== Mus musculus Fads1 – Acyl-CoA (8-3)-desaturase [Q920L1] ==

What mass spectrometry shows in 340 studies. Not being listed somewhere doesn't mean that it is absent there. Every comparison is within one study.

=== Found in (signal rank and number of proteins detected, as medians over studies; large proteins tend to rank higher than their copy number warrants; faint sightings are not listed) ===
* MEF cells — rank 410 of 5100 (1 study)
* hepatoma cells — rank 1100 of 8600 (1 study)
* MIN6 cells — rank 1000 of 5600 (2 studies, 970 to 1100)
* RAW264.7 cells — rank 1200 of 5300 (3 studies, 830 to 2200)
* pluripotent stem cells — rank 1600 of 7000 (1 study)
* intestinal organoids — rank 1300 of 4600 (3 studies, 1200 to 1700)
* AML12 cells — rank 1200 of 4100 (3 studies, 1000 to 2100)
* hepatocytes — rank 1600 of 6600 (3 studies, 1500 to 2600)
* embryonic cerebral cortex — rank 1500 of 6200 (2 studies, 1300 to 1700)
* Ba/F3 cells — rank 1400 of 4900 (3 studies, 1200 to 1800)
* liver — rank 1500 of 4800 (81 studies, middle half 1200 to 1900)
* KP-1 cells — rank 1300 of 3600 (1 study)
* J774A.1 cells — rank 1700 of 5900 (1 study)
* fibroblasts — rank 1800 of 6400 (2 studies, 1600 to 1900)
* somites — rank 2000 of 7500 (1 study)
* anterior presomitic mesoderm — rank 2000 of 7500 (1 study)
* small cell lung cancer cells — rank 1700 of 5700 (1 study)
* IMG microglial cells — rank 2000 of 7700 (2 studies, 1800 to 2300)
* posterior presomitic mesoderm — rank 2000 of 7400 (1 study)
* neural stem cells — rank 1500 of 4000 (3 studies, 1400 to 1800)
* KPK cells — rank 1500 of 3700 (1 study)
* lymph node fibroblastic reticular cells — rank 1300 of 2800 (1 study)
* inhibitory forebrain neurons — rank 1500 of 3800 (1 study)
* hippocampal neurons — rank 2100 of 7300 (2 studies, 1700 to 2500)
* sperm — rank 1700 of 4200 (3 studies, 980 to 2100)
* BMA3.1A7 cells — rank 1900 of 5500 (1 study)
* C2C12 cells — rank 2200 of 7200 (1 study)
* head — rank 2000 of 5800 (1 study)
* cortex — rank 2200 of 6700 (1 study)
* mixed forebrain culture — rank 1500 of 3300 (1 study)
* astrocytes — rank 2300 of 6800 (2 studies, 820 to 3700)
* ovary — rank 2300 of 6900 (2 studies, 2000 to 2600)
* embryonic fibroblasts — rank 2100 of 5900 (22 studies, middle half 1500 to 2800)
* cerebral microvessels — rank 1400 of 2300 (1 study)
* immortalized bone marrow-derived macrophages — rank 2200 of 5700 (2 studies, 2000 to 2300)
* primary neurons — rank 2800 of 9200 (1 study)
* Y1 cells — rank 1700 of 3400 (1 study)
* podocytes — rank 2500 of 7400 (1 study)
* hematopoietic progenitor cells — rank 2400 of 6600 (1 study)
* pulmonary artery smooth muscle cells — rank 1400 of 2200 (1 study)
* MutuDC cells — rank 2400 of 6400 (1 study)
* cortical neurons — rank 2200 of 5500 (7 studies, 1300 to 4900)
* lung fibroblasts — rank 2600 of 7100 (1 study)
* tenocytes — rank 2400 of 6200 (1 study)
* NCU10K cells — rank 1900 of 3600 (1 study)
* GT1-7 cells — rank 2000 of 3700 (1 study)
* Neuro-2a cells — rank 2400 of 5200 (2 studies)
* mIMCD-3 cells — rank 2400 of 5100 (2 studies, 2100 to 2700)
* cardiac outflow tract — rank 2700 of 6200 (1 study)
* spinal cord stem cell cultures — rank 2400 of 4900 (1 study)
* pancreatic cancer cells — rank 2900 of 7100 (1 study)
* dorsal root ganglion — rank 3100 of 7900 (3 studies, 1600 to 4500)
* granulosa cells — rank 2000 of 3200 (1 study)
* brain endothelial cells — rank 2700 of 5500 (3 studies, 2600 to 3700)
* muscle stem cells — rank 3000 of 6900 (1 study)
* neocortex — rank 2600 of 5100 (1 study)
* cortical neurons (Mus musculus with West Nile virus) — rank 2500 of 4800 (1 study)
* intestinal crypts — rank 2200 of 3800 (2 studies, 1700 to 2800)
* primary myoblasts — rank 2600 of 5000 (2 studies, 1900 to 3200)
* epididymal white adipose tissue — rank 2800 of 5900 (2 studies, 2400 to 3100)
* mast cells — rank 2900 of 6600 (1 study)
* cortico-hippocampal neurons — rank 2200 of 3800 (1 study)
* lung adenocarcinoma cells — rank 2700 of 5500 (1 study)
* macrophages — rank 2700 of 5500 (2 studies, 2400 to 3100)
* BV-2 cells — rank 3300 of 8100 (1 study)
* neuroblastoma tumor — rank 3400 of 8200 (2 studies, 2700 to 4100)
* skin fibroblasts — rank 2700 of 5400 (1 study)
* lung tumor — rank 2600 of 5000 (2 studies, 2400 to 2900)
* thalamus — rank 3500 of 8800 (1 study)
* NIH-3T3 cells — rank 2600 of 4900 (7 studies, 1800 to 2900)
* spinal cord neural stem cells — rank 2800 of 5400 (1 study)
* T cells — rank 3300 of 7400 (1 study)
* testis — rank 2900 of 5900 (7 studies, 2100 to 6800)
* reprogrammed hepatocytes — rank 2400 of 3800 (1 study)
* lung — rank 3500 of 8400 (5 studies, 2500 to 6400)
* splenic red pulp macrophages — rank 3100 of 6400 (1 study)
* forebrain — rank 3400 of 7600 (1 study)
* T-cell blasts — rank 2500 of 4100 (1 study)
* gastruloids — rank 2800 of 5000 (1 study)
* sciatic nerve — rank 3300 of 7000 (3 studies, 2400 to 3400)
* cultured microglia — rank 3300 of 7000 (1 study)
* embryonic stem cells — rank 2900 of 5300 (17 studies, middle half 2600 to 2900)
* kidney medullary cells — rank 2600 of 4200 (1 study)
* CGR8 cells — rank 3100 of 6000 (1 study)
* thoracic aorta — rank 3500 of 7900 (1 study)
* bone marrow-derived macrophages — rank 3200 of 6300 (5 studies, 2500 to 3700)
* pancreatic cancer organoids — rank 2900 of 5100 (1 study)
* hippocampus — rank 3300 of 6700 (10 studies, middle half 2900 to 3900)
* NSC-34 cells — rank 3200 of 6300 (1 study)
* primary hepatocytes — rank 2800 of 4900 (2 studies, 2700 to 3000)
* calvarial osteoblasts — rank 2800 of 4800 (1 study)
* LM3 cells — rank 3100 of 5800 (1 study)
* glomerulus — rank 3300 of 6300 (3 studies, 2500 to 3400)
* brain — rank 3400 of 6800 (16 studies, middle half 2900 to 4200)
* embryo — rank 3200 of 5700 (1 study)
* jejunum — rank 3500 of 6700 (2 studies, 2200 to 4800)
* retinal progenitor cells — rank 2900 of 4700 (1 study)
* spermatocytes — rank 3600 of 7000 (1 study)
* hypothalamus — rank 3600 of 7100 (3 studies, 3500 to 4200)
* MH22a cells — rank 3400 of 6300 (1 study)
* forebrain excitatory neurons — rank 3000 of 4700 (1 study)
* CD8+ T cells — rank 3600 of 6900 (5 studies, 2000 to 4500)
* Hoxb8 progenitor cells — rank 3000 of 4800 (1 study)
* prefrontal cortex — rank 3300 of 5600 (2 studies)
* Hepa 1-6 cells — rank 3500 of 6100 (2 studies, 3000 to 3900)
* cortical astrocytes — rank 3600 of 6500 (1 study)
* microglia — rank 3700 of 6700 (6 studies, 2600 to 4900)
* pancreas — rank 4000 of 7400 (2 studies, 3000 to 4900)
* embryo head — rank 4000 of 7400 (1 study)
* spermatogonia — rank 4000 of 7300 (1 study)
* B16-F10 cells — rank 4000 of 7400 (1 study)
* spleen — rank 4200 of 8100 (4 studies, 3600 to 4800)
* kidney — rank 3900 of 6800 (9 studies, middle half 3100 to 4700)
* cytotoxic T cells — rank 3900 of 6800 (2 studies, 3800 to 3900)
* colon — rank 4400 of 8800 (3 studies, 4400 to 5000)
* kidney glomerulus — rank 4500 of 8800 (1 study)
* cerebral cortex — rank 4000 of 7100 (4 studies, 3100 to 4800)
* gonadal white adipocytes — rank 4200 of 7600 (1 study)
* pancreatic epithelial cells — rank 3500 of 5400 (1 study)
* cerebellum — rank 4000 of 6600 (5 studies, 2400 to 4600)
* heart left ventricle — rank 3500 of 5100 (1 study)
* retina — rank 4100 of 6500 (2 studies, 4000 to 4200)
* B16 cells — rank 3800 of 5600 (1 study)
* kidney tubules — rank 4200 of 6600 (1 study)
* gonadal adipose tissue — rank 4100 of 6400 (1 study)
* subcutaneous white adipose tissue — rank 4100 of 6100 (3 studies, 4000 to 4500)
* blood progenitor cells — rank 4900 of 8300 (1 study)
* ML-1 cells — rank 4700 of 7000 (1 study)
* intestinal epithelial cells — rank 4900 of 7300 (1 study)
* lymph node T cells — rank 4800 of 7000 (1 study)
* spinal cord macrophages — rank 5300 of 8400 (1 study)
* thymus — rank 5300 of 7900 (2 studies, 5100 to 5500)
* subcutaneous adipose tissue — rank 5600 of 8700 (1 study)
* striatum — rank 5400 of 7800 (3 studies, 4500 to 5900)
* visceral adipose tissue — rank 6000 of 8700 (1 study)
* glomeruli — rank 6800 of 9700 (1 study)

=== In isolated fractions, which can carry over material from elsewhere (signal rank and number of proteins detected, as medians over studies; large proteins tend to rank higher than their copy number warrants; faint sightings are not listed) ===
* J774 macrophages, light membranes — rank 450 of 3100 (1 study)
* GT1-7 cells, light organelle pellet — rank 740 of 3500 (1 study)
* liver, mitochondria — rank 620 of 2500 (2 studies, 590 to 650)
* GT1-7 cells, mitochondria — rank 760 of 3400 (1 study)
* small intestinal epithelial cells, membranes — rank 1100 of 6400 (1 study)
* liver, cytoplasm — rank 1200 of 6600 (1 study)
* liver, nuclear extract — rank 1200 of 6500 (1 study)
* bone marrow, membranes — rank 1400 of 8900 (1 study)
* liver, membranes — rank 930 of 3500 (1 study)
* hepatic stellate cells, membranes — rank 1000 of 3900 (1 study)
* liver, post-nuclear supernatant — rank 1100 of 3800 (1 study)
* cortical neuron soma, soma — rank 1500 of 5800 (1 study)
* pluripotent stem cells, chromatin — rank 1500 of 5600 (1 study)
* C2C12 cells, cytoplasm — rank 2000 of 6900 (1 study)

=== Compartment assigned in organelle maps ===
* endoplasmic reticulum — cortical neurons, primary neurons
* endoplasmic reticulum and golgi apparatus — E14TG2a cells

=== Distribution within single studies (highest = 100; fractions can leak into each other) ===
* liver 100, kidney 24, brain 23
* liver 100, brain 28, kidney 26
* dorsal root ganglion 100, dorsal spinal cord 39, sciatic nerve 34
* fractions of neural stem cells: whole 100, nucleus 83, cytosol 26

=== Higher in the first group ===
* B cells purified from lymph nodes of adult C57BL/6 mice | anti-CD40 + IL-4 (40 h) vs naive | quantified only in CD40 + IL-4 (n=3)
* B cells purified from lymph nodes of adult C57BL/6 mice | anti-IgM (40 h) vs naive | quantified only in IgM (n=3)
* B cells purified from lymph nodes of adult C57BL/6 mice | anti-IgM + anti-CD40 (40 h) vs naive | quantified only in IgM + CD40 (n=3)
* B cells purified from lymph nodes of adult C57BL/6 mice | anti-IgM + anti-CD40 + IL-4 (40 h) vs naive | quantified only in IgM + CD40 + IL-4 (n=3)
* B cells purified from lymph nodes of adult C57BL/6 mice | anti-IgM + IL-4 (40 h) vs naive | quantified only in IgM + IL-4 (n=3)
* CD8+ T cells from wild-type mice | CD3/CD28 stimulation for 48 h vs not stimulated, Foxk1 knockout | 10-fold (n=4)
* mouse embryonic stem cell-derived gastruloids | 120 h vs 0 h | 1.6-fold (n=3)
* mouse embryonic stem cell-derived gastruloids | 48 h vs 0 h | 2-fold (n=3)
* mouse embryonic stem cell-derived gastruloids | 72 h vs 0 h | 2.3-fold (n=3)
* mouse embryonic stem cell-derived gastruloids | 96 h vs 0 h | 2.7-fold (n=3)
* mitochondria isolated from liver of adult C3H/HeJ mice | DEN-induced tumor vs saline-treated liver | 2.4-fold (n=8)
* mitochondria isolated from liver of adult C3H/HeJ mice | DEN-induced tumor vs nontumor tissue of DEN-treated mice | 4-fold (n=9)
* quiescent primary lung fibroblasts from mice, grown to confluence in culture | 32 °C vs 37 °C, both in 350 mOsm/l medium | 1.8-fold (n=2)
* NIH3T3 mouse fibroblast stable clones expressing human Erk1 | day 3 vs day 1 after plating, Erk1 R84H | 1.8-fold (n=3)
* primary hepatocytes isolated from liver of adult male C57BL/6NTac mice and 2D-cultured vs liver of adult male C57BL/6NTac mice | 24 h 2D culture of primary hepatocytes vs whole liver | 1.8-fold (n=8)
* testes of adult mice | Mov10l1 conditional knockout vs littermate control | 1.6-fold (n=5)

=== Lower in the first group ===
* primary B cells from mouse lymph nodes, activated in culture | rapamycin vs no rapamycin, both with anti-IgM + anti-CD40 + IL-4 | quantified only in IgM+CD40+IL-4 (n=3)
* mouse Ba/F3 cells expressing FLT3-ITD with the insertion in the juxtamembrane domain | quizartinib (24 h) vs untreated | 1.6-fold (n=4)
* bone marrow-derived macrophages differentiated in vitro with M-CSF from C57BL/6J mice | LPS (10 ng/ml, 24 h) vs untreated | 1.7-fold (n=4)
* brain of C57BL/6J mice | 4 weeks vs 1 week of age | 2-fold (n=9)
* cultured Kras-driven mouse cancer cells (PMXS vector control line) | 24 h starvation vs untreated | 1.4-fold (n=3)
* in vitro activated cytotoxic T lymphocytes from mouse, maintained in IL-2 | Usp30 knockout vs wild type, IL-2 maintained | 1.5-fold (n=4)
* in vitro activated cytotoxic T lymphocytes from mouse, maintained in IL-2 | Usp30 knockout vs wild type, both restimulated with anti-CD3 for 4.5 h | 1.5-fold (n=4)
* mouse embryonic fibroblasts and early iPSC colonies during reprogramming with Yamanaka factors | day 3 vs day 0 of reprogramming, CYLD-deficient | 1.9-fold (n=3)
* immortalized mouse embryonic fibroblasts | Clpp knockout plus Lonp1 knockdown vs control | 1.8-fold (n=3)
* mouse embryonic fibroblasts | 1.5 mM IMT (48 h) vs untreated control | 1.7-fold (n=4)
* mouse E14Tg2a embryonic stem cells | serum/LIF steady state vs 2iL ground state | 2.3-fold (n=3)
* mouse E14Tg2a embryonic stem cells | epiblast-like stem cells (72 h) vs 2iL ground state | quantified only in 2iL ground state (n=3)
* mouse E14Tg2a embryonic stem cells | 2iL to serum/LIF for 1 day vs 2iL | quantified only in 2iL ground state (n=3)
* mouse E14Tg2a embryonic stem cells | 2iL to serum/LIF for 3 days vs 2iL | quantified only in 2iL ground state (n=3)
* mouse E14Tg2a embryonic stem cells | 2iL to serum/LIF for 7 days vs 2iL | 1.8-fold (n=3)
* mouse embryonic stem cell lines cultured in 2i medium without feeders | NOD vs B6 strain background | 1.3-fold (n=9)
* mouse EPP2 pancreatic cancer cells with doxycycline-induced Cas9 | Ctu1 knockout vs control, both with 50 nM rapamycin | 1.7-fold (n=5)
* mouse EPP2 pancreatic cancer cells with doxycycline-induced Cas9 | Elp3 knockout vs control, both with 50 nM rapamycin | 2.1-fold (n=5)
* mouse EPP2 pancreatic cancer cells with doxycycline-induced Cas9 | 50 nM rapamycin (40 h) vs DMSO in Ctu1 knockout cells | 1.9-fold (n=5)
* mouse EPP2 pancreatic cancer cells with doxycycline-induced Cas9 | 50 nM rapamycin (40 h) vs DMSO in Elp3 knockout cells | 2-fold (n=5)
* neutrophils differentiated from mouse Hoxb8 cells for 4 days vs mouse Hoxb8 cell-derived progenitors, before differentiation | day 4 neutrophils vs day 0 progenitors, control cells | 1.8-fold (n=3)
* immortalized adult-derived mouse microglial (IMG) cells | LPS (24 h) vs untreated, in wild type cells | 2.4-fold (n=3)
* immortalized adult-derived mouse microglial (IMG) cells | LPS (24 h) vs untreated, in Kdm5b knockout cells | 2-fold (n=3)
* immortalized mouse macrophages with CRISPR MARCKS knockout | LPS (24 h) vs untreated, in MARCKS knockout cells | 6-fold (n=3)
* mini-gut organoids grown from mouse Lgr5+ intestinal stem cells in Matrigel | differentiated enterocyte-like state (Wnt inhibition with IWP-2) vs crypt-like state (Wnt stimulation with CHIR99021) | 3.8-fold (n=3)
* mini-gut organoids grown in Matrigel from mouse Lgr5+ intestinal stem cells | differentiated (Wnt inhibition, IWP-2) vs crypt-like (Wnt stimulation, CHIR99021) | 3.7-fold (n=3)
* liver of C57BL/6N-background mice | Apc/Smad4 intestinal cancer cachexia vs wild-type littermates, females | 1.3-fold (n=2)
* liver of BALB/c nude mice | SEKI melanoma xenograft cachexia vs tumour-free controls, females | 1.4-fold (n=2)
* liver of mice | HPRT1 DsiRNA lipid nanoparticles vs no lipid nanoparticles, LDLR knockout | 2.1-fold (n=3)
* livers of adult female mice after 24 h fasting | hepatocyte Tsc1 knockout with RagA GTP vs wild type | 1.4-fold (n=4)
* liver of mice | Suox knockout vs wild type | 3.2-fold (n=5)
* liver of mice | liver-specific Lonp1 knockout vs wild type | 2.5-fold (n=3)
* cytoplasmic fraction of livers from 3-month-old C57BL/6 mice | hepatocyte-specific Atg7 knockout vs control | 2.5-fold
* mouse macrophages in culture | Neisseria OMVs (50 µg/mL, 24 h) vs PBS | 2.9-fold (n=3)
* mouse MBEC4 brain microvascular endothelial cells | low arginine vs normal arginine medium, both with GCN2iB | 1.6-fold (n=3)
* MutuDC dendritic cell line from mouse | CpG vs mock | 2.1-fold (n=3)
* MutuDC dendritic cell line from mouse | bafilomycin A1 vs mock | 1.9-fold (n=3)
* mouse NIH-3T3 fibroblasts | valinomycin vs vehicle | quantified only in DMSO control (n=3)
* mouse RAW264.7 macrophage cell line | IFN-γ and LPS (24 h) vs untreated | 3.5-fold (n=3, technical repeats)
* phagosomes isolated from RAW264.7 mouse macrophages | IFN-γ activation vs resting | 3.4-fold (n=3)
* RAW264.7-Dox-Cas9 mouse macrophage cells with Cas9 induced by doxycycline | LPS vs untreated, in ROSA control knockout cells | 2-fold (n=3)
* sciatic nerve of C57BL/6J mice | 14-week-old vs 4-week-old females | 2.2-fold (n=3)
* sorted male germ cells from mouse testis | zygotene vs leptotene spermatocytes | 2.3-fold (n=3)
* spleen of C57BL/6J mice | 4 weeks vs 1 week of age | 2.2-fold (n=10)
* visceral white adipose tissue of adult male C57BL/6 mice | high-fat diet vs control diet | 2.4-fold (n=6)

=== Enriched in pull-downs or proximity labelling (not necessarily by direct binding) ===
* anti-FLAG pull-downs from Atg7 knockout mouse embryonic fibroblasts | ATG7(2) pull-down vs empty vector pull-down | 2.5-fold (n=3)
* biotinylated proteins captured from hippocampal CA1 pyramidal neurons of mice | PSD95 intrabody-TurboID vs control TurboID, AppNL-G-F mice, 1 month | 2.3-fold (n=4)
* biotinylated proteins captured from hippocampal CA1 pyramidal neurons of mice | PSD95 intrabody-TurboID vs control TurboID, wild-type mice, 6 months | 2.5-fold (n=4)
* streptavidin pull-downs from somatosensory cortex of Sim1-Cre mice (layer 5 PT neurons) | PSD-targeted TurboID vs no TurboID | quantified only in Sim1 PSD (n=2)

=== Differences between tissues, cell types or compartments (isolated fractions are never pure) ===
* Mus musculus | dorsal spinal cord vs dorsal root ganglia | 2.5-fold lower (n=6)
* FACS-sorted cells from mouse embryonic stem cell-derived gastruloids | BFP-positive vs reporter-negative cells | 1.6-fold lower (n=3)
* Mus musculus nuclear extract | kidney vs liver, ZT4 | 19-fold lower (n=3)
* Mus musculus nuclear extract | kidney vs liver, ZT7 | 14-fold lower (n=3)
* Mus musculus nuclear extract | kidney vs liver, ZT10 | 5.7-fold lower (n=3)
* Mus musculus | Lgr5-high cells vs Lgr5-low cells | 2.1-fold higher (n=12)
* Mus musculus | liver vs brain | 4.4-fold higher (n=2)
* Mus musculus | liver vs brain | 3.5-fold higher (n=2)
* Mus musculus nuclear extract | lung vs liver, ZT7 | 9.8-fold lower (n=3)
* Mus musculus nuclear extract | lung vs liver, ZT10 | 6.6-fold lower (n=3)
* mouse neural stem cells | nucleus vs cytosol | 3-fold higher (n=4)